Title: TG 20:3_34:2

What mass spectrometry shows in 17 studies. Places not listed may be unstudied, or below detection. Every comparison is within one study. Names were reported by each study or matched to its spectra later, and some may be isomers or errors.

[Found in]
blood plasma (Homo sapiens)  4 studies
liver (Mus musculus)  2 studies
blood serum (Homo sapiens)  1 study
umbilical cord blood plasma (Homo sapiens)  1 study
MCF-7 cells (Homo sapiens)  1 study
T-47D cells (Homo sapiens)  1 study
feces (Homo sapiens)  1 study
A549 cells (Homo sapiens)  1 study
T3M4 cells (Homo sapiens)  1 study
liver tumor (Mus musculus)  1 study
blood plasma (Mus musculus)  1 study
white adipose tissue (Myotis lucifugus)  1 study
liver (Rattus norvegicus)  1 study

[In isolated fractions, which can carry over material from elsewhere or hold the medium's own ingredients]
SH-SY5Y cells, endolysosomes (Homo sapiens)  1 study

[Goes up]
doxycycline vs no doxycycline, luciferase construct [human A549 lung cancer cells with doxycycline-inducible NRF2 shRNA and rescue construct]: 1.8x (n=4)
TLR2 ligand (48 h) vs no ligand, both preloaded with acetylated LDL [bone marrow-derived macrophages from male C57BL/6J mice]: 1.8x (n=4)
TLR3 ligand (48 h) vs no ligand, both preloaded with acetylated LDL [bone marrow-derived macrophages from male C57BL/6J mice]: 7.3x (n=4)
TLR4 ligand (48 h) vs no ligand, both preloaded with acetylated LDL [bone marrow-derived macrophages from male C57BL/6J mice]: 13x (n=4)
TLR7 ligand (48 h) vs no ligand, both preloaded with acetylated LDL [bone marrow-derived macrophages from male C57BL/6J mice]: 11x (n=4)
TLR9 ligand (48 h) vs no ligand, both preloaded with acetylated LDL [bone marrow-derived macrophages from male C57BL/6J mice]: 2.2x (n=4)
high fat diet vs control diet, both PBS injected [liver of adult male C57BL/6N mice]: 7.4x (n=4)
giredestrant (1 nM, 7 days) vs DMSO [human MCF-7 breast cancer cells]: 2.1x (n=4)
palbociclib (200 nM, 7 days) vs DMSO [human MCF-7 breast cancer cells]: 1.7x (n=4)
giredestrant plus palbociclib (7 days) vs DMSO [human MCF-7 breast cancer cells]: 6.4x (n=4)
giredestrant (1 nM, 7 days) vs DMSO [human T-47D breast cancer cells]: 1.6x (n=4)
giredestrant plus palbociclib (7 days) vs DMSO [human T-47D breast cancer cells]: 1.9x (n=4)

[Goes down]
long-chain triglyceride ketogenic diet vs control diet [plasma of mice bearing A375 human melanoma xenografts]: 1.6x (n=11)
LCT-MCT ketogenic diet vs control diet [plasma of mice bearing A375 human melanoma xenografts]: 1.6x (n=10)
long-chain triglyceride ketogenic diet vs control diet [plasma of mice bearing WM3311 human melanoma xenografts]: 1.6x (n=10)
LCT-MCT ketogenic diet vs control diet [plasma of mice bearing WM47 human melanoma xenografts]: 1.7x (n=7)